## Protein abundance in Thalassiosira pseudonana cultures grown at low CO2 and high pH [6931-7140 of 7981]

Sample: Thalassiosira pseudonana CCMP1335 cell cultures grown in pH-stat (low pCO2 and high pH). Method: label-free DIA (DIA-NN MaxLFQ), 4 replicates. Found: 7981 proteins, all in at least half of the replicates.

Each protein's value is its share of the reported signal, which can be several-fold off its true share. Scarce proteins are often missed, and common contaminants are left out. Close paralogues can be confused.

| gene name | protein name | share (ppm) |
| --- | --- | --- |
| THAPSDRAFT_1218 | Amino acid transporter transmembrane domain-containing protein | 1.3 |
| THAPSDRAFT_23952 | Uncharacterized protein | 1.3 |
| THAPS_6757 | Uncharacterized protein | 1.3 |
| THAPSDRAFT_261966 | Sulfide:quinone oxidoreductase | 1.3 |
| THAPSDRAFT_4115 | Uncharacterized protein | 1.3 |
| THAPSDRAFT_4334 | Pseudouridine synthase RsuA/RluA-like domain-containing protein | 1.3 |
| THAPSDRAFT_bd719 | Uncharacterized protein | 1.3 |
| THAPSDRAFT_8707 | Uncharacterized protein | 1.3 |
| THAPSDRAFT_6400 | Uncharacterized protein | 1.3 |
| THAPSDRAFT_5865 | EF-hand domain-containing protein | 1.3 |
| THAPSDRAFT_4481 | Haloacid dehalogenase-like hydrolase domain-containing protein 3 | 1.3 |
| THAPS_6630 | Uncharacterized protein | 1.3 |
| THAPSDRAFT_24091 | Fibronectin type-III domain-containing protein | 1.3 |
| THAPSDRAFT_4086 | Uncharacterized protein | 1.3 |
| THAPSDRAFT_2065 | monoamine oxidase | 1.3 |
| THAPSDRAFT_40473 | AMMECR1 domain-containing protein | 1.3 |
| THAPSDRAFT_24919 | HMG box domain-containing protein | 1.3 |
| THAPSDRAFT_25652 | RING-type domain-containing protein | 1.3 |
| THAPSDRAFT_1856 | CCHC-type domain-containing protein | 1.3 |
| THAPSDRAFT_7509 | Methyltransferase domain-containing protein | 1.3 |
| THAPSDRAFT_25464 | Uncharacterized protein | 1.3 |
| THAPSDRAFT_8657 | Fe2OG dioxygenase domain-containing protein | 1.3 |
| THAPS_23540 | Glycosyltransferase 2-like domain-containing protein | 1.3 |
| THAPSDRAFT_4980 | TLC domain-containing protein | 1.3 |
| THAPSDRAFT_22670 | Uncharacterized protein | 1.3 |
| THAPSDRAFT_24718 | ABC1 atypical kinase-like domain-containing protein | 1.3 |
| THAPSDRAFT_25879 | Uncharacterized protein | 1.3 |
| THAPSDRAFT_2078 | Uncharacterized protein | 1.3 |
| THAPSDRAFT_9497 | Uncharacterized protein | 1.3 |
| THAPSDRAFT_264883 | Uncharacterized protein | 1.3 |
| THAPSDRAFT_268904 | protein-tyrosine sulfotransferase | 1.3 |
| THAPSDRAFT_3751 | BRCT domain-containing protein | 1.3 |
| THAPSDRAFT_31242 | Prolyl endopeptidase | 1.2 |
| THAPSDRAFT_263868 | Kinesin-like protein | 1.2 |
| THAPSDRAFT_22767 | Cation/H+ exchanger transmembrane domain-containing protein | 1.2 |
| THAPSDRAFT_7840 | Uncharacterized protein | 1.2 |
| THAPS_7085 | Phosphatidylinositol-specific phospholipase C X domain-containing protein | 1.2 |
| THAPS_269254 | E2F/DP family winged-helix DNA-binding domain-containing protein | 1.2 |
| THAPSDRAFT_21272 | Uncharacterized protein | 1.2 |
| THAPSDRAFT_34403 | Kinesin-like protein | 1.2 |
| THAPSDRAFT_10073 | Uncharacterized protein | 1.2 |
| THAPSDRAFT_263685 | Zinc-dependent alcohol dehydrogenase | 1.2 |
| THAPSDRAFT_270069 | PIPK domain-containing protein | 1.2 |
| THAPSDRAFT_261078 | Na+/H+ exchanger | 1.2 |
| HSF35 | HSF35, heat shock transcription factor DNA-binding domain-containing protein, DNA binding, transcription factor | 1.2 |
| THAPSDRAFT_4495 | EGF-like domain-containing protein | 1.2 |
| THAPSDRAFT_25656 | Uncharacterized protein | 1.2 |
| THAPS_17439 | AB hydrolase-1 domain-containing protein | 1.2 |
| THAPSDRAFT_21629 | RPA-interacting protein C-terminal domain-containing protein | 1.2 |
| THAPSDRAFT_3349 | Checkpoint protein | 1.2 |
| THAPSDRAFT_10695 | EVE domain-containing protein | 1.2 |
| THAPSDRAFT_25272 | Uncharacterized protein | 1.2 |
| THAPSDRAFT_25685 | Peptidase S1 domain-containing protein | 1.2 |
| THAPS_23483 | BTB domain-containing protein | 1.2 |
| THAPSDRAFT_6560 | Orc1-like AAA ATPase domain-containing protein | 1.2 |
| THAPSDRAFT_25121 | Thioredoxin domain-containing protein | 1.2 |
| THAPSDRAFT_25687 | Nucleoprotein TPR/MLP1-2 domain-containing protein | 1.2 |
| THAPSDRAFT_5573 | Phosphoglycerate mutase | 1.2 |
| THAPSDRAFT_10581 | Cysteine protease | 1.2 |
| THAPSDRAFT_7491 | Helicase-associated domain-containing protein | 1.2 |
| THAPSDRAFT_16613 | non-specific serine/threonine protein kinase | 1.2 |
| THAPSDRAFT_262856 | Trypsin-like serine protease | 1.2 |
| THAPS_25369 | Adipose-secreted signaling protein | 1.2 |
| THAPSDRAFT_1088 | PUB domain-containing protein | 1.2 |
| THAPS_6684 | Peptidase S1 domain-containing protein | 1.2 |
| THAPSDRAFT_8480 | Uncharacterized protein | 1.2 |
| THAPSDRAFT_7828 | Uncharacterized protein | 1.2 |
| THAPSDRAFT_21140 | RING-type domain-containing protein | 1.2 |
| THAPSDRAFT_7903 | Uncharacterized protein | 1.2 |
| THAPSDRAFT_24142 | Uncharacterized protein | 1.2 |
| THAPSDRAFT_9581 | Uncharacterized protein | 1.2 |
| THAPSDRAFT_21805 | Transcription factor Iwr1 domain-containing protein | 1.2 |
| SAT2 | Serine acetyltransferase | 1.2 |
| THAPSDRAFT_24322 | Uncharacterized protein | 1.2 |
| THAPSDRAFT_24500 | HMG box domain-containing protein | 1.2 |
| THAPSDRAFT_3458 | Uncharacterized protein | 1.2 |
| THAPSDRAFT_9417 | U4/U6.U5 small nuclear ribonucleoprotein 27kDa protein domain-containing protein | 1.2 |
| THAPSDRAFT_11825 | Uncharacterized protein | 1.2 |
| THAPSDRAFT_32093 | peptidylprolyl isomerase | 1.2 |
| THAPS_23419 | Peptidase M6-like domain-containing protein | 1.2 |
| THAPSDRAFT_10156 | Centromere protein J C-terminal domain-containing protein | 1.2 |
| THAPSDRAFT_25219 | Uncharacterized protein | 1.2 |
| THAPSDRAFT_1951 | SET domain-containing protein | 1.2 |
| THAPSDRAFT_bd908 | Fe2OG dioxygenase domain-containing protein | 1.2 |
| THAPSDRAFT_36775 | Peptidyl-prolyl cis-trans isomerase | 1.2 |
| THAPSDRAFT_24226 | Uncharacterized protein | 1.2 |
| THAPSDRAFT_11295 | Zn(2)-C6 fungal-type domain-containing protein | 1.2 |
| THAPSDRAFT_904 | Uncharacterized protein | 1.2 |
| THAPSDRAFT_2923 | Uncharacterized protein | 1.2 |
| THAPS_10814 | F-box domain-containing protein | 1.2 |
| THAPSDRAFT_38509 | EngB-type G domain-containing protein | 1.2 |
| THAPSDRAFT_3287 | Uncharacterized protein | 1.2 |
| THAPS_23433 | DOMON domain-containing protein | 1.2 |
| THAPSDRAFT_9763 | RING-type domain-containing protein | 1.2 |
| THAPSDRAFT_31380 | Alpha-ketoglutarate-dependent dioxygenase AlkB-like domain-containing protein | 1.2 |
| THAPSDRAFT_2119 | LNS2/PITP domain-containing protein | 1.2 |
| THAPS_23437 | STAS domain-containing protein | 1.2 |
| THAPSDRAFT_20990 | Sodium/calcium exchanger membrane region domain-containing protein | 1.2 |
| THAPSDRAFT_7601 | Ubiquitin-like domain-containing protein | 1.2 |
| THAPSDRAFT_2118 | Peptidase M16 N-terminal domain-containing protein | 1.2 |
| THAPS_23418 | Helicase-associated domain-containing protein | 1.2 |
| THAPSDRAFT_24053 | Uncharacterized protein | 1.2 |
| THAPSDRAFT_8974 | Uncharacterized protein | 1.2 |
| THAPSDRAFT_2069 | Sulfotransferase domain-containing protein | 1.1 |
| THAPSDRAFT_264774 | FH2 domain-containing protein | 1.1 |
| THAPSDRAFT_31803 | Myosin motor domain-containing protein | 1.1 |
| THAPSDRAFT_21719 | inosine/xanthosine triphosphatase | 1.1 |
| THAPSDRAFT_262975 | Leishmanolysin-like peptidase | 1.1 |
| THAPSDRAFT_268040 | HECT-type E3 ubiquitin transferase | 1.1 |
| THAPSDRAFT_37961 | Mitochondrial import inner membrane translocase subunit | 1.1 |
| Rad54 | Rad54-like protein | 1.1 |
| Lhcr9 | Fucoxanthin chl a/c light-harvesting protein | 1.1 |
| THAPSDRAFT_34093 | phosphoribosylaminoimidazole carboxylase | 1.1 |
| THAPSDRAFT_263945 | Uncharacterized protein | 1.1 |
| THAPSDRAFT_4470 | CRC domain-containing protein | 1.1 |
| THAPSDRAFT_22388 | Transmembrane protein | 1.1 |
| THAPSDRAFT_14225 | RNA helicase | 1.1 |
| THAPS_25386 | Uncharacterized protein | 1.1 |
| THAPSDRAFT_34412 | Clp1 P-loop domain-containing protein | 1.1 |
| THAPSDRAFT_24785 | methylated diphthine methylhydrolase | 1.1 |
| THAPS_6715 | DUF1501 domain-containing protein | 1.1 |
| THAPSDRAFT_1899 | Uncharacterized protein | 1.1 |
| THAPS_10940 | RNA recognition motif domain-containing protein | 1.1 |
| THAPSDRAFT_23940 | Transmembrane protein | 1.1 |
| THAPSDRAFT_16952 | PhoD-like phosphatase metallophosphatase domain-containing protein | 1.1 |
| THAPS_23546 | Uncharacterized protein | 1.1 |
| THAPSDRAFT_10185 | Uncharacterized protein | 1.1 |
| THAPSDRAFT_268817 | RING-type E3 ubiquitin transferase | 1.1 |
| THAPSDRAFT_6534 | Derlin | 1.1 |
| THAPSDRAFT_6541 | Uncharacterized protein | 1.1 |
| THAPSDRAFT_21776 | Uncharacterized protein | 1.1 |
| THAPSDRAFT_261251 | Sulfotransferase domain-containing protein | 1.1 |
| THAPSDRAFT_8295 | EF-hand domain-containing protein | 1.1 |
| THAPSDRAFT_36076 | Histone deacetylase domain-containing protein | 1.1 |
| THAPSDRAFT_14616 | Kinesin-like protein | 1.1 |
| THAPSDRAFT_34773 | dolichyl-P-Man:Man5GlcNAc2-PP-dolichol alpha-1,3-mannosyltransferase | 1.1 |
| THAPSDRAFT_6481 | DEK-C domain-containing protein | 1.1 |
| THAPSDRAFT_23316 | Cap-specific mRNA (nucleoside-2'-O-)-methyltransferase 1 | 1.1 |
| THAPSDRAFT_1908 | Kinetochore protein SPC25 | 1.1 |
| THAPSDRAFT_7789 | Uncharacterized protein | 1.1 |
| THAPSDRAFT_16755 | Peroxisomal membrane protein | 1.1 |
| THAPSDRAFT_262809 | Peroxisomal ascorbate peroxidase | 1.1 |
| THAPSDRAFT_262343 | Beta-mannosidase | 1.1 |
| THAPSDRAFT_33979 | Serine/threonine-protein kinase PLK | 1.1 |
| THAPSDRAFT_7448 | MEKHLA domain-containing protein | 1.1 |
| THAPSDRAFT_23700 | LNR domain-containing protein | 1.1 |
| THAPSDRAFT_885 | MINDY deubiquitinase domain-containing protein | 1.1 |
| THAPSDRAFT_8573 | Hexosyltransferase | 1.1 |
| THAPSDRAFT_25523 | Transmembrane protein | 1.1 |
| THAPSDRAFT_21288 | Uncharacterized protein | 1.1 |
| THAPSDRAFT_1140 | VASt domain-containing protein | 1.1 |
| THAPSDRAFT_10732 | Uncharacterized protein | 1.1 |
| THAPSDRAFT_2550 | Palmitoyltransferase | 1.1 |
| THAPSDRAFT_5653 | HTH CENPB-type domain-containing protein | 1.1 |
| THAPSDRAFT_21224 | RRM domain-containing protein | 1.1 |
| THAPSDRAFT_21583 | Uncharacterized protein | 1.1 |
| THAPSDRAFT_3869 | Uncharacterized protein | 1.1 |
| THAPS_6667 | TauD/TfdA-like domain-containing protein | 1.1 |
| THAPSDRAFT_bd668 | Uncharacterized protein | 1.1 |
| THAPSDRAFT_6489 | Lon N-terminal domain-containing protein | 1.1 |
| THAPSDRAFT_8808 | VTT domain-containing protein | 1.1 |
| THAPSDRAFT_2327 | Uncharacterized protein | 1.1 |
| THAPSDRAFT_260856 | Actin, actin related protein | 1.1 |
| THAPSDRAFT_21074 | Uncharacterized protein | 1.1 |
| THAPSDRAFT_22349 | Uncharacterized protein | 1.1 |
| THAPSDRAFT_263755 | Protein kinase domain-containing protein | 1.1 |
| THAPSDRAFT_21863 | Hexosyltransferase | 1.1 |
| THAPSDRAFT_4091 | Nucleotide-diphospho-sugar transferase domain-containing protein | 1.1 |
| THAPSDRAFT_11371 | Orc1-like AAA ATPase domain-containing protein | 1.1 |
| THAPSDRAFT_5513 | AB hydrolase-1 domain-containing protein | 1.1 |
| THAPSDRAFT_3454 | Uncharacterized protein | 1.1 |
| THAPSDRAFT_22413 | Uncharacterized protein | 1.1 |
| THAPSDRAFT_21507 | Ricin B lectin domain-containing protein | 1.1 |
| THAPSDRAFT_263700 | Helicase-associated domain-containing protein | 1.1 |
| THAPSDRAFT_11853 | Uncharacterized protein | 1.1 |
| THAPSDRAFT_2773 | Uncharacterized protein | 1.1 |
| THAPSDRAFT_262070 | WD40-repeat protein | 1.1 |
| THAPSDRAFT_24160 | Uncharacterized protein | 1.1 |
| THAPSDRAFT_11788 | Uncharacterized protein | 1.1 |
| THAPSDRAFT_38632 | BD-FAE-like domain-containing protein | 1.1 |
| THAPSDRAFT_20504 | PPIase cyclophilin-type domain-containing protein | 1.1 |
| THAPSDRAFT_12193 | WSC domain-containing protein | 1 |
| THAPSDRAFT_28667 | Holocytochrome c-type synthase | 1 |
| THAPS_38046 | ABC transporter | 1 |
| THAPSDRAFT_9465 | Transmembrane protein | 1 |
| THAPSDRAFT_24494 | Uncharacterized protein | 1 |
| THAPSDRAFT_24198 | DUF6824 domain-containing protein | 1 |
| THAPS_23598 | Orc1-like AAA ATPase domain-containing protein | 1 |
| THAPSDRAFT_23834 | WW domain-containing protein | 1 |
| THAPSDRAFT_5725 | Uncharacterized protein | 1 |
| THAPSDRAFT_3026 | Pseudouridine synthase RsuA/RluA-like domain-containing protein | 1 |
| THAPSDRAFT_263906 | Glutathione peroxidase | 1 |
| THAPSDRAFT_8145 | Orc1-like AAA ATPase domain-containing protein | 1 |
| THAPSDRAFT_21603 | Uncharacterized protein | 1 |
| THAPS_35531 | [histone H3]-lysine(4) N-trimethyltransferase | 1 |
| THAPSDRAFT_11718 | Uncharacterized protein | 1 |
| THAPSDRAFT_40831 | Peptidase S1 domain-containing protein | 1 |
| THAPSDRAFT_262844 | Heat shock protein | 1 |
| THAPSDRAFT_1568 | START domain-containing protein | 1 |
| THAPSDRAFT_262625 | Glutamyl-trna amidotransferase | 1 |
| THAPSDRAFT_23731 | Ubiquitin carboxyl-terminal hydrolase | 1 |
| THAPSDRAFT_2278 | Mitochondrial carrier protein | 1 |
| THAPSDRAFT_4948 | Uncharacterized protein | 1 |
| THAPSDRAFT_8769 | Uncharacterized protein | 1 |
| desA | Sphingolipid 10-desaturase | 1 |
| THAPSDRAFT_8825 | Leucine-rich repeat-containing N-terminal plant-type domain-containing protein | 1 |
| THAPSDRAFT_260784 | Sec14-like cytosolic factor | 1 |
| THAPSDRAFT_261045 | non-specific serine/threonine protein kinase | 1 |
| THAPSDRAFT_6165 | CS domain-containing protein | 1 |
| THAPS_269952 | Bidirectional sugar transporter SWEET | 1 |